gcvH, Glycine cleavage system H protein in Escherichia coli

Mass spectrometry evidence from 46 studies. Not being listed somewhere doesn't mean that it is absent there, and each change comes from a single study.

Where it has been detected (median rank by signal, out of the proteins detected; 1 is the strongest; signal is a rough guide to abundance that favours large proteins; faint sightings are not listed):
cultured cells (Escherichia coli with Escherichia phage hildybeyeler) | rank 270 of 2400 (1 study)
cultured cells (Escherichia coli with Eggerthella lenta) | rank 230 of 1300 (1 study)
cultured cells | rank 500 of 1800 (38 studies, middle half 280 to 850)
adhered cells | rank 430 of 950 (1 study)
biofilm | rank 660 of 1800 (1 study)
cultured cells (Escherichia coli with Piromyces finnis) | rank 630 of 1600 (1 study)
cultured cells (Escherichia coli with Escherichia virus T7) | rank 890 of 2700 (1 study)

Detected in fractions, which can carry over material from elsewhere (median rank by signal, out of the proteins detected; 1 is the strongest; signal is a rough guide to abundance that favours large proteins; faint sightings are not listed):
cultured cells, soluble fraction | rank 310 of 2100 (1 study)
cultured cells, soluble high molecular weight fraction | rank 340 of 1800 (1 study)
cultured cells, insoluble fraction | rank 370 of 2000 (2 studies, 320 to 420)

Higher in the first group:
human serum vs RPMI medium, 2 h, in Escherichia coli clinical strain B36 cells: 1.9-fold (n=6)
aerobic vs anaerobic growth, wild type, in uropathogenic Escherichia coli CFT073 cells grown in MOPS glucose minimal medium: 1.8-fold (n=3)
exponential phase vs lag phase, in Escherichia coli K-12 DH5α cells grown in M9LB medium: 2-fold (n=3)
exponential phase vs lag phase, in OOPS interphase (protein-RNA adducts) from UV-cross-linked Escherichia coli K-12 DH5α cells grown in M9LB medium: 2-fold (n=3)
nitroxoline-resistant mutant M1 vs wild type, in Escherichia coli ATCC 25922 grown to early stationary phase in Mueller-Hinton broth: 2.7-fold (n=4)
nitroxoline-resistant mutant M7 vs wild type, in Escherichia coli ATCC 25922 grown to early stationary phase in Mueller-Hinton broth: 4.6-fold (n=4)
evolved K4Me2 vs K4e parental strain, in engineered formatotrophic Escherichia coli K4 strains: 1.7-fold (n=3)
glucose plus casamino acids vs glucose only, wild type, in Escherichia coli BW25113 cells grown in M9 minimal medium: 2.7-fold (n=3)
glucose plus casamino acids vs glucose only, argR deletion, in Escherichia coli BW25113 cells grown in M9 minimal medium: 2-fold (n=3)
glucose plus casamino acids vs glucose only, strain LY177, in Escherichia coli cells grown in M9 minimal medium: 2.4-fold (n=3)
Resc4 expression vs natural metC expression, in soluble fraction of E. coli delta metC cells grown in minimal medium to stationary phase: 2.9-fold (n=3)

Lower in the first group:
dnaKJ deletion vs wild type, in Escherichia coli MG1655 cells grown in LB: 1.6-fold (n=2)
periplasmic hGH production (DsbA signal peptide) vs empty vector, in Escherichia coli W3110 Δrha cells carrying a rhamnose-inducible expression vector, grown in LB: quantified only in empty vector (n=3)
periplasmic hGH production (OmpA signal peptide) vs empty vector, in Escherichia coli W3110 Δrha cells carrying a rhamnose-inducible expression vector, grown in LB: 11-fold (n=3)
fur deletion vs wild type, anaerobic growth, in Escherichia coli K-12 MG1655 cells grown in MOPS glucose minimal medium: 1.6-fold (n=3)
fur deletion vs wild type, aerobic growth, in Escherichia coli K-12 MG1655 cells grown in MOPS glucose minimal medium: 1.6-fold (n=3)
90 min outgrowth vs stationary phase (0 min), in Escherichia coli K-12 cells growing in LB: quantified only in 0 min (n=2)
relA spoT double mutant vs wild type, in Escherichia coli MG1655 cultures grown to mid-log phase: 9.5-fold (n=3)
early stationary phase vs exponential phase, in Escherichia coli K-12 DH5α cells grown in M9LB medium: 1.9-fold (n=3)
early stationary phase vs exponential phase, in OOPS interphase (protein-RNA adducts) from UV-cross-linked Escherichia coli K-12 DH5α cells grown in M9LB medium: 1.4-fold (n=3)
reduced CM-AMP1 (sub-lethal) vs untreated, in Escherichia coli K-12 cultures: 2.1-fold (n=5)
recA deletion vs wild type, both treated with ciprofloxacin, in Escherichia coli clinical isolate FI14 cultures in LB medium: 1.6-fold (n=6)
tusA deletion vs wild type, in Escherichia coli BW25113 cells grown anaerobically in LB with nitrate: 2-fold (n=3)
K4M-derived strains (cnFDH) vs K4e parent (psFDH), during mevalonate production, in formatotrophic engineered Escherichia coli strains carrying a mevalonate pathway plasmid, grown on formate and glucose: 2.1-fold (n=4)
K4M* strain vs K4e parental strain, during mevalonate production, in engineered formatotrophic Escherichia coli K4 strains carrying the mevalonate pathway plasmid: 1.8-fold (n=4)
evolved K4Me1 vs K4e parental strain, during mevalonate production, in engineered formatotrophic Escherichia coli K4 strains carrying the mevalonate pathway plasmid: 2.4-fold (n=4)
evolved K4Me2 vs K4e parental strain, during mevalonate production, in engineered formatotrophic Escherichia coli K4 strains carrying the mevalonate pathway plasmid: 1.9-fold (n=4)